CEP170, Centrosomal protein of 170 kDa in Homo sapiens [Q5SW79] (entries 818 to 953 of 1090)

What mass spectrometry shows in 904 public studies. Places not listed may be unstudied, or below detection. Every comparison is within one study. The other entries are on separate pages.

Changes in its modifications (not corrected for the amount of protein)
• S1198 phosphorylation (Q5SW79): kinase-dead DYRK1A(K188R)-SFB vs wild-type DYRK1A-SFB overexpression [human RPE-1 retinal pigment epithelial cells]: 2.1x higher (n=4)
• S1198 phosphorylation (Q5SW79): LB-100 (4 µM, 12 h) vs untreated [human SW-480 colorectal adenocarcinoma cells]: 3.6x higher (n=4)
• S1205 phosphorylation (Q5SW79): hypoxia and glucose deprivation vs normoxia and glucose-replete [human 5637 bladder cancer cells]: 2.3x higher (n=3)
• S1205 phosphorylation (Q5SW79): 8 days vs 0 min of differentiation [human pluripotent stem cells differentiating into cerebral organoids]: 1.7x higher (n=4)
• S1205 and/or S1210 phosphorylation (Q5SW79): CT45 siRNA vs control siRNA, untreated [human 59M ovarian cancer cells]: 1.8x higher (n=4)
• S1212 phosphorylation (Q5SW79): USP7 inhibitor (2 h) vs untreated [human retinal pigment epithelial cells]: 2.1x higher (n=3)
• S1212 phosphorylation (Q5SW79): USP7 inhibitor (4 h) vs untreated [human retinal pigment epithelial cells]: 2.6x higher (n=2)
• S1212 phosphorylation (Q5SW79): okadaic acid vs untreated [human retinal pigment epithelial cells]: 6.5x higher (n=3)
• S1216 phosphorylation (Q5SW79): 10% serum (10 min) vs untreated [human cardiac myocytes (HCM) in culture]: 7.5x lower (n=4)
• S122 phosphorylation (Q5SW79): 10% serum (10 min) vs untreated [human BT-474 cells]: 3.8x lower (n=4)
• S122 phosphorylation (Q5SW79): 10% serum (10 min) vs untreated [human HaCaT cells]: 4.9x lower (n=4)
• S122 phosphorylation (Q5SW79): USP7 inhibitor (2 h) vs untreated [human retinal pigment epithelial cells]: 1.3x higher (n=3)
• S122 phosphorylation (Q5SW79): USP7 inhibitor (4 h) vs untreated [human retinal pigment epithelial cells]: 1.4x higher (n=2)
• S122 phosphorylation (Q5SW79): okadaic acid vs untreated [human retinal pigment epithelial cells]: 1.9x higher (n=3)
• S1225 phosphorylation (Q5SW79): 10% serum (10 min) vs untreated [human cardiac myocytes (HCM) in culture]: 1.6x lower (n=4)
• S1239 phosphorylation (Q5SW79): CRP-XL (10 µg/ml, 5 min) vs resting [washed blood platelets from healthy adult volunteers]: 1.4x lower (n=5)
• S1241 phosphorylation (Q5SW79): 10% serum (10 min) vs untreated [human cardiac myocytes (HCM) in culture]: 2.8x higher (n=4)
• S1247 phosphorylation (Q5SW79): MRTX1257 (24 h) vs DMSO [human MIA PaCa-2 pancreatic cancer cells]: 1.7x lower (n=4)
• S1251 phosphorylation (Q5SW79): vvDD-IL2 vaccinia virus infection vs mock [human PANC-1 pancreatic carcinoma cells]: 1.3x lower (n=4)
• S1260 phosphorylation (Q5SW79): 10% serum (10 min) vs untreated [human cardiac myocytes (HCM) in culture]: 1.9x lower (n=4)
• S1260 phosphorylation (Q5SW79): MRTX1257 (24 h) vs DMSO [human NCI-H358 lung cancer cells]: 1.5x lower (n=4)
• S1260 phosphorylation (Q5SW79): Salmonella infection (30 min) vs uninfected [human HCT116 cells]: 1.6x lower (n=3)
• S1260 phosphorylation (Q5SW79): Salmonella infection (2 h) vs uninfected [human HCT116 cells]: 1.8x lower (n=3)
• S1260 phosphorylation (Q5SW79): MRTX1257 (24 h) vs DMSO [human MIA PaCa-2 pancreatic cancer cells]: 2x lower (n=4)
• S1270 phosphorylation (Q5SW79): 30 min anti-IgM stimulation vs unstimulated, both with DMSO solvent [human BL-2 Burkitt lymphoma cells]: 2.4x higher (n=2)
• S1270 phosphorylation (Q5SW79): 10% serum (10 min) vs untreated [human cardiac myocytes (HCM) in culture]: 1.5x higher (n=4)
• S1270 phosphorylation (Q5SW79): 10% serum (10 min) vs untreated [human DLD-1 cells]: 10x higher (n=4)
• S1270 phosphorylation (Q5SW79): 10% serum (10 min) vs untreated [human HaCaT cells]: 18x higher (n=4)
• S1270 phosphorylation (Q5SW79): 10% serum (10 min) vs untreated [human HepG2 cells]: 4.8x higher (n=4)
• S1270 phosphorylation (Q5SW79): 10% serum (10 min) vs untreated [human MIA PaCa-2 cells]: 2.3x higher (n=4)
• S1270 phosphorylation (Q5SW79): 10% serum (10 min) vs untreated [human ML-1 cells]: 4.8x higher (n=4)
• S1270 phosphorylation (Q5SW79): okadaic acid vs untreated [human retinal pigment epithelial cells]: 2.8x higher (n=3)
• S1270 phosphorylation (Q5SW79): DYRK1A(WT)-SFB overexpression vs parental [human RPE-1 retinal pigment epithelial cells]: 2.1x lower (n=4)
• S1270 phosphorylation (Q5SW79): kinase-dead DYRK1A(K188R)-SFB vs wild-type DYRK1A-SFB overexpression [human RPE-1 retinal pigment epithelial cells]: 2x higher (n=4)
• S1270 phosphorylation (Q5SW79): trametinib (1 µM, 2 h) vs DMSO [human WM239a melanoma cells stably expressing BRAF V600E]: 14x lower (n=4)
• S1273 phosphorylation (Q5SW79): 30 min anti-IgM stimulation vs unstimulated, both with DMSO solvent [human BL-2 Burkitt lymphoma cells]: 3x higher (n=2)
• S1273 phosphorylation (Q5SW79): USP7 inhibitor (2 h) vs untreated [human retinal pigment epithelial cells]: 1.5x higher (n=3)
• S1273 phosphorylation (Q5SW79): USP7 inhibitor (4 h) vs untreated [human retinal pigment epithelial cells]: 2.1x higher (n=2)
• S1273 phosphorylation (Q5SW79): okadaic acid vs untreated [human retinal pigment epithelial cells]: 6x higher (n=3)
• S1280 phosphorylation (Q5SW79): cisplatin for 24 h vs untreated, V5-CT45 cells [human OVCAR5 ovarian cancer cells]: 4.4x lower (n=4)
• S1280 phosphorylation (Q5SW79): USP7 inhibitor (4 h) vs untreated [human retinal pigment epithelial cells]: 1.4x higher (n=2)
• S1280 phosphorylation (Q5SW79): okadaic acid vs untreated [human retinal pigment epithelial cells]: 1.6x higher (n=3)
• S1306 phosphorylation (Q5SW79): 10% serum (10 min) vs untreated [human cardiac myocytes (HCM) in culture]: 2x lower (n=4)
• S1306 phosphorylation (Q5SW79): 10% serum (10 min) vs untreated [human ML-1 cells]: 2.4x higher (n=4)
• S1362 phosphorylation (Q5SW79): okadaic acid vs untreated [human retinal pigment epithelial cells]: 4x higher (n=3)
• S1407 phosphorylation (Q5SW79): 10% serum (10 min) vs untreated [human BT-474 cells]: 5.3x lower (n=4)
• S1407 phosphorylation (Q5SW79): 10% serum (10 min) vs untreated [human HaCaT cells]: 9.8x higher (n=4)
• S1407 phosphorylation (Q5SW79): 10% serum (10 min) vs untreated [human HepG2 cells]: 2.4x higher (n=4)
• S1407 phosphorylation (Q5SW79): 10% serum (10 min) vs untreated [human MIA PaCa-2 cells]: 1.7x higher (n=4)
• S1515 phosphorylation (Q5SW79): SARS-CoV-2 infection (24 h) vs mock [human A549-ACE2 cells]: 4.4x lower (n=3)
• S1521 phosphorylation (Q5SW79): vvDD-IL2 vaccinia virus infection vs mock [human PANC-1 pancreatic carcinoma cells]: 1.5x lower (n=4)
• S1522 phosphorylation (Q5SW79): DYRK1A(WT)-SFB overexpression vs parental [human RPE-1 retinal pigment epithelial cells]: 2x lower (n=4)
• S1522 phosphorylation (Q5SW79): kinase-dead DYRK1A(K188R)-SFB vs wild-type DYRK1A-SFB overexpression [human RPE-1 retinal pigment epithelial cells]: 2x higher (n=4)
• S1529 phosphorylation (Q5SW79): cisplatin for 24 h vs untreated, V5 control cells [human OVCAR5 ovarian cancer cells]: 2.5x higher (n=4)
• S1529 phosphorylation (Q5SW79): cisplatin for 24 h vs untreated, V5-CT45 cells [human OVCAR5 ovarian cancer cells]: 3x higher (n=4)
• S1529 phosphorylation (Q5SW79): DYRK1A(WT)-SFB overexpression vs parental [human RPE-1 retinal pigment epithelial cells]: 1.6x lower (n=4)
• S1529 phosphorylation (Q5SW79): kinase-dead DYRK1A(K188R)-SFB vs wild-type DYRK1A-SFB overexpression [human RPE-1 retinal pigment epithelial cells]: 1.5x higher (n=4)
• S1529 phosphorylation (Q5SW79): 2 µM rosiglitazone vs solvent control [differentiated human SGBS adipocytes at day 12]: 1.6x lower (n=4)
• S1529 phosphorylation (Q5SW79): ETC-159 (56 h) vs vehicle [orthotopic xenograft tumours of human HPAF-II pancreatic cancer cells in NSG mice]: 2.6x lower (n=5)
• S181 phosphorylation (Q5SW79): USP7 inhibitor (2 h) vs untreated [human retinal pigment epithelial cells]: 1.4x higher (n=3)
• S181 phosphorylation (Q5SW79): USP7 inhibitor (4 h) vs untreated [human retinal pigment epithelial cells]: 2x higher (n=2)
• S181 phosphorylation (Q5SW79): okadaic acid vs untreated [human retinal pigment epithelial cells]: 2.3x higher (n=3)
• S354 phosphorylation (Q5SW79): differentiated adipocytes (solvent) vs preadipocytes [differentiated human SGBS adipocytes at day 12 vs human SGBS preadipocytes]: 1.7x lower (n=4)
• S356 phosphorylation (Q5SW79): hypoxia and glucose deprivation vs normoxia and glucose-replete [human 5637 bladder cancer cells]: 1.8x lower (n=3)
• S356 phosphorylation (Q5SW79): HBSS starvation (1 h) vs fed DMEM [human A549 cells]: 2x higher (n=6)
• S356 phosphorylation (Q5SW79): 30 min anti-IgM stimulation vs unstimulated, both with DMSO solvent [human BL-2 Burkitt lymphoma cells]: 1.9x lower (n=2)
• S356 phosphorylation (Q5SW79): 10% serum (10 min) vs untreated [human MIA PaCa-2 cells]: 3.1x lower (n=4)
• S356 phosphorylation (Q5SW79): USP7 inhibitor (4 h) vs untreated [human retinal pigment epithelial cells]: 1.4x higher (n=2)
• S356 and/or S359 phosphorylation (Q5SW79): SARS-CoV-2 infection (24 h) vs mock [human A549-ACE2 cells]: 1.6x lower (n=3)
• S356 and/or S359 phosphorylation (Q5SW79): activation for 15 min vs unstimulated [human Jurkat T cells]: 1.6x lower (n=3)
• S356 and/or S359 phosphorylation (Q5SW79): activation for 6 h vs unstimulated [human Jurkat T cells]: 3.1x lower (n=3)
• S356 and/or S359 phosphorylation (Q5SW79): overnight delay vs direct processing, both snap-frozen [mononuclear cells from acute myeloid leukemia patient blood, snap-frozen]: 2.5x lower (n=2)
• S359 phosphorylation (Q5SW79): hypoxia and glucose deprivation vs normoxia and glucose-replete [human 5637 bladder cancer cells]: 1.7x lower (n=3)
• S359 phosphorylation (Q5SW79): HBSS starvation (1 h) vs fed DMEM [human A549 cells]: 1.7x higher (n=6)
• S359 phosphorylation (Q5SW79): USP7 inhibitor (2 h) vs untreated [human retinal pigment epithelial cells]: 1.3x higher (n=3)
• S359 phosphorylation (Q5SW79): 4 days vs 0 min of differentiation [human pluripotent stem cells differentiating into cerebral organoids]: 1.6x higher (n=4)
• S359 phosphorylation (Q5SW79): 8 days vs 0 min of differentiation [human pluripotent stem cells differentiating into cerebral organoids]: 1.9x higher (n=4)
• S379 phosphorylation (Q5SW79): 8 days vs 0 min of differentiation [human pluripotent stem cells differentiating into cerebral organoids]: 1.6x higher (n=4)
• S446 phosphorylation (Q5SW79): HBSS starvation (1 h) vs fed DMEM [human A549 cells]: 2.4x higher (n=6)
• S446 phosphorylation (Q5SW79): CRP-XL (10 µg/ml, 5 min) vs resting [washed blood platelets from healthy adult volunteers]: 1.8x higher (n=5)
• S446 phosphorylation (Q5SW79): 10% serum (10 min) vs untreated [human BT-474 cells]: 1.9x lower (n=4)
• S446 phosphorylation (Q5SW79): 10% serum (10 min) vs untreated [human DLD-1 cells]: 2x lower (n=4)
• S446 phosphorylation (Q5SW79): MRTX1257 (24 h) vs DMSO [human MIA PaCa-2 pancreatic cancer cells]: 1.4x higher (n=4)
• S446 phosphorylation (Q5SW79): cisplatin for 24 h vs untreated, V5 control cells [human OVCAR5 ovarian cancer cells]: 3.1x lower (n=4)
• S446 phosphorylation (Q5SW79): cisplatin for 24 h vs untreated, V5-CT45 cells [human OVCAR5 ovarian cancer cells]: 4.1x lower (n=4)
• S446 phosphorylation (Q5SW79): vvDD-IL2 vaccinia virus infection vs mock [human PANC-1 pancreatic carcinoma cells]: 1.4x lower (n=4)
• S446 phosphorylation (Q5SW79): okadaic acid vs untreated [human retinal pigment epithelial cells]: 2.1x higher (n=3)
• S450 phosphorylation (Q5SW79): brigatinib (2.5 µM, 24 h) vs untreated [human OVCAR-8 ovarian cancer cells]: 2.1x lower (n=3)
• S452 phosphorylation (Q5SW79): okadaic acid vs untreated [human retinal pigment epithelial cells]: 7.9x higher (n=3)
• S466 phosphorylation (Q5SW79): MRTX1257 (24 h) vs DMSO [human NCI-H358 lung cancer cells]: 1.5x lower (n=4)
• S466 phosphorylation (Q5SW79): 10% serum (10 min) vs untreated [human HaCaT cells]: 1.7x higher (n=4)
• S466 phosphorylation (Q5SW79): MK2206 Akt inhibitor vs DMSO, both with IGF1 [human HEK293 cells]: 2.5x lower (n=3)
• S466 phosphorylation (Q5SW79): 10% serum (10 min) vs untreated [human HepG2 cells]: 1.8x higher (n=4)
• S466 phosphorylation (Q5SW79): cardiac progenitor cell EVs (30 min) vs PBS [human HMEC-1 microvascular endothelial cells]: 1.7x higher (n=3)
• S466 phosphorylation (Q5SW79): 10% serum (10 min) vs untreated [human ML-1 cells]: 2.5x higher (n=4)
• S466 phosphorylation (Q5SW79): cisplatin for 24 h vs untreated, V5 control cells [human OVCAR5 ovarian cancer cells]: 10x higher (n=4)
• S466 phosphorylation (Q5SW79): cisplatin for 24 h vs untreated, V5-CT45 cells [human OVCAR5 ovarian cancer cells]: 2.5x higher (n=4)
• S466 phosphorylation (Q5SW79): clustered ephrin-A1-Fc (20 min) vs Fc control [human PC-3 prostate cancer cells, serum-starved overnight]: 2.7x lower (n=4)
• S466 phosphorylation (Q5SW79): okadaic acid vs untreated [human retinal pigment epithelial cells]: 1.7x higher (n=3)
• S466 phosphorylation (Q5SW79): BDNF for 45 min vs unstimulated [human SH-SY5Y neuroblastoma cells stably expressing TrkB]: 2.4x higher (n=3)
• S466 phosphorylation (Q5SW79): 4 days vs 0 min of differentiation [human pluripotent stem cells differentiating into cerebral organoids]: 1.3x higher (n=4)
• S466 phosphorylation (Q5SW79): 8 days vs 0 min of differentiation [human pluripotent stem cells differentiating into cerebral organoids]: 2x higher (n=4)
• S466 phosphorylation (Q5SW79): LB-100 (4 µM, 12 h) vs untreated [human SW-480 colorectal adenocarcinoma cells]: 1.6x higher (n=4)
• S472 phosphorylation (Q5SW79): USP7 inhibitor (4 h) vs untreated [human retinal pigment epithelial cells]: 1.3x higher (n=2)
• S472 phosphorylation (Q5SW79): okadaic acid vs untreated [human retinal pigment epithelial cells]: 1.9x higher (n=3)
• S472 phosphorylation (Q5SW79): differentiated adipocytes (solvent) vs preadipocytes [differentiated human SGBS adipocytes at day 12 vs human SGBS preadipocytes]: 8.8x lower (n=4)
• S485 phosphorylation (Q5SW79): cisplatin for 24 h vs untreated, V5-CT45 cells [human OVCAR5 ovarian cancer cells]: 2.7x higher (n=4)
• S485 phosphorylation (Q5SW79): vvDD-IL2 vaccinia virus infection vs mock [human PANC-1 pancreatic carcinoma cells]: 1.6x higher (n=4)
• S488 phosphorylation (Q5SW79): MRTX1257 (72 h) vs DMSO [human NCI-H358 lung cancer cells]: 1.8x lower (n=4)
• S488 phosphorylation (Q5SW79): 4 days vs 0 min of differentiation [human pluripotent stem cells differentiating into cerebral organoids]: 1.5x higher (n=4)
• S488 phosphorylation (Q5SW79): 8 days vs 0 min of differentiation [human pluripotent stem cells differentiating into cerebral organoids]: 1.5x higher (n=4)
• S497 phosphorylation (Q5SW79): CRP-XL (10 µg/ml, 5 min) vs resting [washed blood platelets from healthy adult volunteers]: 1.4x lower (n=5)
• S589 phosphorylation (Q5SW79): 10% serum (10 min) vs untreated [human cardiac myocytes (HCM) in culture]: 1.6x lower (n=4)
• S589 phosphorylation (Q5SW79): 10% serum (10 min) vs untreated [human ML-1 cells]: 8.6x lower (n=4)
• S589 phosphorylation (Q5SW79): okadaic acid vs untreated [human retinal pigment epithelial cells]: 2.1x higher (n=3)
• S627 phosphorylation (Q5SW79): vvDD-IL2 vaccinia virus infection vs mock [human PANC-1 pancreatic carcinoma cells]: 1.3x higher (n=4)
• S630 phosphorylation (Q5SW79): CT45 siRNA vs control siRNA, untreated [human 59M ovarian cancer cells]: 2.8x higher (n=4)
• S630 phosphorylation (Q5SW79): activation for 18 h vs unstimulated [human Jurkat T cells]: 1.7x lower (n=3)
• S630 phosphorylation (Q5SW79): okadaic acid vs untreated [human retinal pigment epithelial cells]: 1.5x higher (n=3)
• S630 phosphorylation (Q5SW79): DYRK1A(WT)-SFB overexpression vs parental [human RPE-1 retinal pigment epithelial cells]: 1.4x lower (n=4)
• S630 phosphorylation (Q5SW79): kinase-dead DYRK1A(K188R)-SFB vs wild-type DYRK1A-SFB overexpression [human RPE-1 retinal pigment epithelial cells]: 1.4x higher (n=4)
• S633 phosphorylation (Q5SW79): hypoxia and glucose deprivation vs normoxia and glucose-replete [human 5637 bladder cancer cells]: 2.5x higher (n=3)
• S633 phosphorylation (Q5SW79): CT45 siRNA vs control siRNA, untreated [human 59M ovarian cancer cells]: 4.8x higher (n=4)
• S633 phosphorylation (Q5SW79): okadaic acid vs untreated [human retinal pigment epithelial cells]: 1.9x higher (n=3)
• S636 phosphorylation (Q5SW79): okadaic acid vs untreated [human retinal pigment epithelial cells]: 1.9x higher (n=3)
• S636 phosphorylation (Q5SW79): DYRK1A(WT)-SFB overexpression vs parental [human RPE-1 retinal pigment epithelial cells]: 1.7x lower (n=4)
• S636 phosphorylation (Q5SW79): kinase-dead DYRK1A(K188R)-SFB vs wild-type DYRK1A-SFB overexpression [human RPE-1 retinal pigment epithelial cells]: 1.6x higher (n=4)
• S654 phosphorylation (Q5SW79): USP7 inhibitor (2 h) vs untreated [human retinal pigment epithelial cells]: 1.5x higher (n=3)
• S654 phosphorylation (Q5SW79): okadaic acid vs untreated [human retinal pigment epithelial cells]: 7x higher (n=3)
• S667 phosphorylation (Q5SW79): 30 min anti-IgM stimulation vs unstimulated, both with DMSO solvent [human BL-2 Burkitt lymphoma cells]: 1.8x lower (n=2)
• S667 phosphorylation (Q5SW79): CRP-XL (10 µg/ml, 5 min) vs resting [washed blood platelets from healthy adult volunteers]: 3.4x higher (n=5)
• S667 phosphorylation (Q5SW79): 10% serum (10 min) vs untreated [human BT-474 cells]: 2.6x lower (n=4)
• S667 phosphorylation (Q5SW79): 10% serum (10 min) vs untreated [human DLD-1 cells]: 4.2x lower (n=4)
• S667 phosphorylation (Q5SW79): Salmonella infection (30 min) vs uninfected [human HCT116 cells]: 8x higher (n=3)
• S667 phosphorylation (Q5SW79): Salmonella infection (2 h) vs uninfected [human HCT116 cells]: 3.2x higher (n=3)
• S667 phosphorylation (Q5SW79): Salmonella infection for 2 h vs 30 min [human HCT116 cells]: 2.7x lower (n=3)